**SRB4 Mediator of RNA polymerase II transcription subunit 17 in Saccharomyces cerevisiae**

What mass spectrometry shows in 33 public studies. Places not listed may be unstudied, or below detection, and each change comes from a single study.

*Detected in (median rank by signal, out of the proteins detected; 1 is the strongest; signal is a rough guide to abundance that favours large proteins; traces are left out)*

• cultured cells [rank 2300 of 3800 (30 studies, middle half 1700 to 2500)]

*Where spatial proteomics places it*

• nucleus [yeast cells]

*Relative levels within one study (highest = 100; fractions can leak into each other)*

• fractions of cultured cells: whole 100, crude membranes 91, ER membranes, Rtn1 immunoisolation 62, carbonate-washed membranes 44
• fractions of cultured cells: 78,000 g pellet 100, 24,000 g pellet 86, 12,000 g pellet 66, 1,000 g pellet 65, down to cytosol 39

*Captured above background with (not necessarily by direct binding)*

• Mcm4-GFP pull-down vs untagged control, both untreated — GFP-trap pull-downs from Saccharomyces cerevisiae W303 cells — quantified only in Mcm4-GFP, untreated (n=4)

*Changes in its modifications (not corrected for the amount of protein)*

• S57 phosphorylation (P32569): starvation vs exponential growth — Saccharomyces cerevisiae BY4741 cells — 11-fold lower (n=2)
• T56 phosphorylation (P32569): 8 days of starvation vs exponential growth, both untreated — Saccharomyces cerevisiae cells grown in SD medium — quantified only in exponential untreated (n=3)
• T56 phosphorylation (P32569): heat shock vs exponential growth, both untreated — Saccharomyces cerevisiae cells grown in SD medium — 2.5-fold lower (n=3)